Title: TRIP11, Thyroid receptor-interacting protein 11 in Homo sapiens (entries 1 to 212 of 637)

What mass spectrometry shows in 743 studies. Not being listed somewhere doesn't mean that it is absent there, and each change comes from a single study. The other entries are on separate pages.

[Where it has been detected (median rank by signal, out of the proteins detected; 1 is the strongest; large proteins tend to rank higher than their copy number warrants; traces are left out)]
• exocrine pancreas parenchyma [no. 56 of 5900 (1 study)]
• thyroid [no. 59 of 1900 (1 study)]
• MCF7 and T47D cells [no. 120 of 7400 (1 study)]
• fibroblasts (Homo sapiens with Human betaherpesvirus 5) [no. 160 of 6900 (1 study)]
• mammary xenograft tumor (Homo sapiens with Mus musculus) [no. 180 of 8100 (1 study)]
• OCI-Ly1 cells [no. 190 of 7900 (1 study)]
• THP-1 macrophages (Homo sapiens with Vaccinia virus) [no. 220 of 7200 (1 study)]
• lymph node [no. 120 of 2000 (1 study)]
• HaCaT cells (Homo sapiens with Human alphaherpesvirus 1) [no. 210 of 5800 (1 study)]
• LM2 cells [no. 260 of 7400 (1 study)]
• fibroblasts (Homo sapiens with Murine respirovirus) [no. 270 of 7300 (1 study)]
• testis [no. 260 of 5700 (1 study)]
• WM239A cells [no. 300 of 7200 (1 study)]
• HFFF-TERT fibroblasts (Homo sapiens with Human betaherpesvirus 5) [no. 310 of 7000 (2 studies, 310 to 320)]
• CuFi-5 cells [no. 230 of 3700 (1 study)]
• 1BR3-hTERT cells [no. 350 of 7400 (1 study)]
• urothelial cells (Homo sapiens with BK polyomavirus) [no. 370 of 7500 (1 study)]
• BT-20 cells [no. 400 of 8100 (1 study)]
• urothelial cells [no. 390 of 7500 (1 study)]
• low-density neutrophils [no. 260 of 3200 (1 study)]
• RC-K8 cells [no. 410 of 7800 (1 study)]
• NCI-H929 cells [no. 440 of 8500 (1 study)]
• MRC-5 cells (Homo sapiens with Simian adenovirus Y25 with Severe acute respiratory syndrome coronavirus 2) [no. 360 of 5900 (1 study)]
• foreskin fibroblasts [no. 420 of 7200 (1 study)]
• SU.86.86 cells [no. 450 of 7900 (1 study)]
• K029A cells [no. 410 of 6600 (1 study)]
• NCI-H1568 cells [no. 440 of 7200 (1 study)]
• SNU-C5 cells (Homo sapiens with Escherichia coli) [no. 520 of 9100 (1 study)]
• MDA-MB-231-LM2 cells [no. 420 of 5600 (1 study)]
• patient-derived glioblastoma cells [no. 360 of 4100 (1 study)]
• SNU-C5 cells [no. 530 of 8000 (1 study)]
• LNCaP AI cells [no. 500 of 6700 (1 study)]
• TT cells [no. 550 of 8100 (1 study)]
• kidney tubular epithelial cells [no. 580 of 9200 (1 study)]
• SK-MEL-28 cells [no. 630 of 11000 (1 study)]
• HFFF2 cells [no. 500 of 6700 (1 study)]
• HFFF-TERT fibroblasts (Homo sapiens with Vaccinia virus) [no. 510 of 6900 (2 studies, 280 to 740)]
• KYSE-270 cells [no. 560 of 8300 (1 study)]
• ARPE-19 cells [no. 570 of 8300 (1 study)]
• HFFF-TERT fibroblasts [no. 520 of 6900 (2 studies, 310 to 730)]
• JJN-3 cells [no. 580 of 8400 (1 study)]
• osteoblasts [no. 550 of 7100 (1 study)]
• renal proximal tubular epithelial cells (Homo sapiens with BK polyomavirus) [no. 570 of 7500 (1 study)]
• renal proximal tubular epithelial cells [no. 580 of 7500 (1 study)]
• fibroblasts (Homo sapiens with human cytomegalovirus) [no. 550 of 6600 (1 study)]
• BT-549 cells [no. 580 of 7000 (3 studies, 240 to 960)]
• synovial membrane [no. 590 of 7000 (1 study)]
• N/TERT-1 keratinocytes [no. 590 of 6900 (1 study)]
• mesangial cells [no. 600 of 6800 (1 study)]
• proximal tubular epithelial cells [no. 600 of 6400 (1 study)]
• Hs 578T cells [no. 570 of 5600 (2 studies, 500 to 640)]
• SW1990 cells [no. 630 of 7000 (1 study)]
• luminal progenitor cells [no. 580 of 5800 (1 study)]
• COR-L24 cells [no. 700 of 8500 (1 study)]
• HFFF2 cells (Homo sapiens with Human betaherpesvirus 5) [no. 640 of 6800 (1 study)]
• TIG-3 cells [no. 630 of 6700 (1 study)]
• mesenchymal stem cells [no. 650 of 6900 (2 studies, 200 to 1100)]
• pericytes (Homo sapiens with Severe acute respiratory syndrome coronavirus 2) [no. 630 of 6500 (1 study)]
• cultured breast cell line [no. 660 of 6900 (1 study)]
• KBM-7 cells [no. 720 of 7500 (1 study)]
• pericytes (Homo sapiens with Human immunodeficiency virus 1 with Severe acute respiratory syndrome coronavirus 2) [no. 680 of 6500 (1 study)]
• cancer cell lines [no. 750 of 6900 (2 studies, 560 to 930)]
• D283 Med cells [no. 900 of 9600 (1 study)]
• MEL202 R625G-DEG cells [no. 840 of 7900 (1 study)]
• A549-hACE2 cells (Homo sapiens with Severe acute respiratory syndrome coronavirus 2) [no. 800 of 6700 (1 study)]
• A549-hACE2 cells [no. 810 of 6700 (1 study)]
• giant cell tumor of bone cells [no. 900 of 7000 (1 study)]
• ovarian clear cell carcinoma cells [no. 840 of 6100 (1 study)]
• pleura [no. 800 of 5500 (1 study)]
• embryoid bodies [no. 930 of 7200 (1 study)]
• GSC456 glioblastoma stem cells [no. 920 of 7000 (1 study)]
• iPSC-derived retinal pigment epithelium [no. 970 of 7600 (1 study)]
• pericytes [no. 910 of 6500 (1 study)]
• LS1034 cells [no. 1000 of 7900 (1 study)]
• HT-1080 cells [no. 1100 of 8500 (2 studies, 850 to 1300)]
• osteosarcoma cells [no. 970 of 7100 (1 study)]
• KM12L4a cells [no. 900 of 5600 (1 study)]
• A549 cells (Homo sapiens with Simian adenovirus Y25 with Severe acute respiratory syndrome coronavirus 2) [no. 970 of 6400 (1 study)]
• pancreatic cancer cell lines [no. 750 of 3500 (1 study)]
• ABC-1 cells [no. 730 of 3300 (1 study)]
• HCCLM3 cells [no. 980 of 5800 (1 study)]
• 1321N1 cells [no. 1400 of 11000 (1 study)]
• trophectoderm stem cells [no. 720 of 3000 (1 study)]
• MCF7-TR cells [no. 730 of 3100 (1 study)]
• cervical squamous cell carcinoma cells [no. 1100 of 6300 (1 study)]
• TEX cells [no. 1100 of 6800 (1 study)]
• KM12SM cells [no. 1200 of 6700 (1 study)]
• GP2d cells [no. 1100 of 6200 (1 study)]
• A-498 cells [no. 1200 of 7400 (1 study)]
• HPAC cells [no. 1100 of 6100 (1 study)]
• AsPC-1 cells [no. 1100 of 5300 (2 studies, 790 to 1400)]
• pancreatic islets [no. 1000 of 4700 (3 studies, 700 to 3300)]
• T47D cells [no. 1100 of 5200 (6 studies, 250 to 2900)]
• HFFF-TERT fibroblasts (Homo sapiens with human cytomegalovirus) [no. 1100 of 5800 (1 study)]
• colorectal cancer organoids [no. 1200 of 6200 (3 studies, 500 to 3200)]
• BJ-5ta cells [no. 1200 of 6400 (1 study)]
• BT-474 cells [no. 1200 of 5800 (4 studies, 290 to 2200)]
• lentoid bodies [no. 1500 of 8700 (1 study)]
• 451Lu cells [no. 1000 of 4000 (1 study)]
• lung microvascular endothelial cells [no. 1100 of 4600 (1 study)]
• MCF-7 cells [no. 1200 of 5200 (26 studies, middle half 740 to 2400)]
• bone marrow plasma cells [no. 1200 of 4900 (2 studies, 260 to 2100)]
• hTERT RPE-1 cells [no. 1400 of 7100 (3 studies, 300 to 3100)]
• bone marrow mesenchymal stem cells [no. 1300 of 5500 (2 studies, 470 to 2000)]
• tumor [no. 1300 of 6200 (1 study)]
• SNU-423 cells [no. 1400 of 6600 (1 study)]
• aortic endothelial cells [no. 1600 of 8600 (1 study)]
• Ewing sarcoma cells [no. 1500 of 7300 (1 study)]
• SUM159PT cells [no. 1300 of 6000 (4 studies, 480 to 2700)]
• LS180 cells [no. 1800 of 11000 (1 study)]
• brain endothelial cells [no. 1600 of 8500 (1 study)]
• skin-derived mast cells [no. 1100 of 4100 (1 study)]
• T2 cells [no. 1200 of 4700 (1 study)]
• SK-BR-3 cells [no. 1300 of 5700 (2 studies, 570 to 2100)]
• tumor interstitial fluid [no. 850 of 2200 (1 study)]
• HaCaT cells [no. 1500 of 7100 (4 studies, 190 to 2200)]
• NALM-6 cells [no. 1700 of 8100 (1 study)]
• Panc 10.05 cells [no. 1400 of 5500 (1 study)]
• Ramos cells [no. 1500 of 6600 (3 studies, 77 to 2700)]
• Ishikawa cells [no. 1400 of 5400 (2 studies, 1300 to 1400)]
• fibroblasts [no. 1600 of 7000 (4 studies, 270 to 3300)]
• valve interstitial cells [no. 1600 of 7600 (1 study)]
• patient-derived tumoroids [no. 1500 of 6600 (1 study)]
• RPE1 cells [no. 1400 of 5100 (2 studies, 910 to 1800)]
• MRC-5 cells [no. 1300 of 4700 (2 studies, 370 to 2300)]
• pancreatic tumor [no. 1800 of 8200 (2 studies, 1700 to 1800)]
• cardiac endothelial cells [no. 1800 of 8400 (1 study)]
• UPMM3 cells [no. 1100 of 3200 (1 study)]
• iPSC-derived astrocytes (Homo sapiens with JC polyomavirus) [no. 1700 of 7600 (1 study)]
• liver endothelial cells [no. 1800 of 8400 (1 study)]
• kidney endothelial cells [no. 1800 of 8500 (1 study)]
• MM.1S cells [no. 1600 of 6400 (4 studies, 820 to 3600)]
• OVCAR-3 cells [no. 1800 of 8700 (2 studies, 1800 to 1900)]
• PEO1 cells [no. 1600 of 6300 (1 study)]
• lung endothelial cells [no. 1800 of 8500 (1 study)]
• Hep3B2.1-7 cells [no. 1600 of 6600 (1 study)]
• Calu-3 cells [no. 1700 of 7400 (2 studies, 1500 to 2000)]
• KM12C cells [no. 1600 of 6800 (1 study)]
• heart left ventricle [no. 1500 of 5500 (3 studies, 160 to 1800)]
• adipose tissue mast cells [no. 1100 of 3000 (1 study)]
• blood outgrowth endothelial cells [no. 1800 of 8300 (1 study)]
• placenta barrier model [no. 1700 of 7000 (1 study)]
• MDA-MB-468 cells [no. 1500 of 5600 (5 studies, 460 to 2200)]
• naive pluripotent stem cells [no. 1400 of 4300 (1 study)]
• Calu-3 cells (Homo sapiens with Severe acute respiratory syndrome coronavirus 2) [no. 1800 of 7400 (4 studies, 260 to 2100)]
• cultured cancer cells [no. 1900 of 8300 (1 study)]
• HBLAK cells [no. 1000 of 2400 (1 study)]
• U-87 MG cells [no. 1800 of 7400 (3 studies, 1800 to 2600)]
• HCA2 fibroblasts [no. 930 of 2000 (1 study)]
• bladder cancer cell lines [no. 1500 of 4900 (1 study)]
• glioblastoma cells [no. 2000 of 8700 (2 studies, 1500 to 2400)]
• NB1 cells [no. 1900 of 8300 (2 studies, 480 to 3400)]
• HCT-15 cells [no. 1600 of 5900 (2 studies, 1000 to 2200)]
• pancreas [no. 1700 of 6200 (3 studies, 1400 to 2500)]
• kidney tubulointerstitium [no. 1800 of 6800 (1 study)]
• midbrain organoids [no. 1700 of 6300 (1 study)]
• gastric cancer cell lines [no. 1900 of 7500 (1 study)]
• A549-ACE2 cells (Homo sapiens with Severe acute respiratory syndrome coronavirus 2) [no. 1700 of 6000 (2 studies, 620 to 2700)]
• honeycomb cyst airway [no. 1300 of 3500 (1 study)]
• MD55A3 cells [no. 1900 of 7700 (1 study)]
• embryonic stem cells [no. 1900 of 7200 (5 studies, 1100 to 5000)]
• MDA-MB-231 cells [no. 1500 of 4900 (27 studies, middle half 780 to 2100)]
• retinal pigment epithelium [no. 1900 of 7100 (1 study)]
• T-REx-293 cells [no. 1900 of 7100 (2 studies, 590 to 3100)]
• RCC4 cells [no. 1800 of 6300 (1 study)]
• OVCAR-8 cells [no. 1800 of 6300 (2 studies, 1300 to 2300)]
• T24 cells [no. 2000 of 7700 (2 studies, 1600 to 2400)]
• UPMM2 cells [no. 1200 of 3000 (1 study)]
• A549-ACE2 cells [no. 1700 of 6000 (2 studies, 520 to 3000)]
• iPSC-derived neural cells [no. 2100 of 8300 (1 study)]
• SKOV3-IP1 cells [no. 1800 of 6300 (1 study)]
• DLD-1 cells [no. 1700 of 5600 (6 studies, 1500 to 2700)]
• iPSC-derived myoblasts [no. 1700 of 5700 (1 study)]
• low-grade serous ovarian carcinoma cell lines [no. 1700 of 5500 (1 study)]
• SK-MEL-239 cells [no. 1600 of 4700 (1 study)]
• pancreatic neuroendocrine neoplasm [no. 2000 of 7000 (1 study)]
• colon [no. 1600 of 4600 (4 studies, 1000 to 3000)]
• HT-29 cells [no. 2200 of 8300 (4 studies, 670 to 3200)]
• liver spheroids [no. 1800 of 5900 (1 study)]
• cancer-associated fibroblasts [no. 2000 of 6700 (2 studies, 660 to 3300)]
• EBC-1 cells [no. 1700 of 5000 (2 studies, 810 to 2600)]
• Caco-2 cells (Homo sapiens with Severe acute respiratory syndrome coronavirus 2) [no. 1700 of 5200 (3 studies, 1600 to 1900)]
• RKO cells [no. 2100 of 7100 (4 studies, 850 to 2700)]
• HFF-1 cells (Homo sapiens with Human betaherpesvirus 5) [no. 1700 of 5100 (1 study)]
• aortic smooth muscle cells [no. 1800 of 5300 (1 study)]
• soleus muscle [no. 1900 of 5800 (1 study)]
• HBEC3-KT cells [no. 1700 of 4600 (1 study)]
• SW620 cells [no. 2000 of 6800 (3 studies, 1300 to 4100)]
• SCaBER cells [no. 1800 of 5400 (1 study)]
• H4 cells [no. 1800 of 5100 (1 study)]
• hepatic stellate cells [no. 2000 of 6400 (1 study)]
• hepatocyte-like cells [no. 1400 of 3300 (1 study)]
• peripheral blood mononuclear cells [no. 2000 of 6300 (3 studies, 1900 to 4300)]
• breast tumor [no. 1700 of 4500 (4 studies, 1500 to 3900)]
• glioma stem cells [no. 2400 of 8500 (2 studies, 730 to 4000)]
• head and neck squamous cell carcinoma tumor [no. 2500 of 9200 (1 study)]
• iPSC-derived neuronal cells [no. 2200 of 7600 (1 study)]
• HFF-1 cells [no. 1900 of 5400 (3 studies, 1700 to 2100)]
• HUVEC [no. 2100 of 6500 (5 studies, 1700 to 3800)]
• T-ALL cells [no. 2200 of 7500 (1 study)]
• blood platelets [no. 1700 of 4100 (1 study)]
• astrocytes [no. 2000 of 5600 (1 study)]
• NCI-H1650 cells [no. 1500 of 3300 (1 study)]
• MM6 cells [no. 2000 of 5900 (1 study)]
• CD34+ hematopoietic stem/progenitor cells [no. 2200 of 7000 (1 study)]
• NCI-H2030 cells [no. 2000 of 5600 (2 studies, 1600 to 2400)]
• PC-3 cells [no. 2200 of 6600 (8 studies, middle half 1600 to 3300)]
• NT2-D1 cells [no. 1900 of 4800 (1 study)]
• dermal microvascular endothelial cells [no. 2200 of 6700 (2 studies, 940 to 3500)]
• KG-1a cells [no. 2100 of 6000 (1 study)]
• A431 cells [no. 2400 of 8000 (2 studies, 1900 to 3000)]
• OV231 cells [no. 2300 of 7200 (1 study)]